## Drosophila melanogaster Inositol hexakisphosphate and diphosphoinositol-pentakisphosphate kinase (l(1)G0196) [Q9VR59]

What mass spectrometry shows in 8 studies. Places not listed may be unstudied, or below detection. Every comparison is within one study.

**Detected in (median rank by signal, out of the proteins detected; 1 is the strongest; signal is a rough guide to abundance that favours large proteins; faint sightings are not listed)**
- prepupa: rank 1300 of 6900 (1 study)
- S2R+ cells: rank 1000 of 4200 (1 study)
- larva: rank 1200 of 5000 (1 study)
- preblastoderm embryo extract: rank 1100 of 2500 (1 study)
- head: rank 2200 of 5300 (3 studies, 1400 to 2500)
- testis: rank 3800 of 5700 (1 study)

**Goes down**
- indirect flight muscles of adult Drosophila melanogaster | salm knockdown vs wild type | 1.7× (n=2)
- Drosophila S2R+ cells | Fl(2)d knockdown vs lacZ control knockdown | 1.6× (n=4)
- Drosophila S2R+ cells | Virilizer knockdown vs lacZ control knockdown | 1.7× (n=4)

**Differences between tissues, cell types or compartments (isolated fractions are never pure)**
- Drosophila melanogaster | jump muscle vs flight muscle | 1.7× lower (n=2)